## Trypanosoma cruzi Tc00.1047053507053.40, Uncharacterized protein [Q4DTK1]

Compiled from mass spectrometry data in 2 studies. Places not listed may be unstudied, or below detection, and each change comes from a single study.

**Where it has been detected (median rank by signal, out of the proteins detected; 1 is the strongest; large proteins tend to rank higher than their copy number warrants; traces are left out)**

epimastigotes — rank 860 of 7500 (1 study)
cultured cells — rank 530 of 1900 (1 study)
cultured cells — rank 960 of 1900 (1 study)
trypomastigotes — rank 2300 of 3400 (1 study)
amastigotes — rank 2900 of 4700 (1 study)

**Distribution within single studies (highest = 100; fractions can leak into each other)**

epimastigotes 100, trypomastigotes 25, amastigotes 17

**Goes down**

Trypanosoma cruzi CL Brener parasites | amastigote vs epimastigote stage | 5.9× (n=8)